## Bromodomain adjacent to zinc finger domain 1B (BAZ1B), Cavia porcellus

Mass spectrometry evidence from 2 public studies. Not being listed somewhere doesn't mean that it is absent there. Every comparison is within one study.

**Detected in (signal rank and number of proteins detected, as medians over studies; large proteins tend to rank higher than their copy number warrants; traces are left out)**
• retina [#330 of 6600 (1 study)]
• choroid [#1300 of 6700 (1 study)]
• sclera [#1500 of 6100 (1 study)]

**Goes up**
• left ventricle free wall of guinea pig hearts | aortic constriction plus isoproterenol heart failure vs sham control | 1.8-fold (n=4)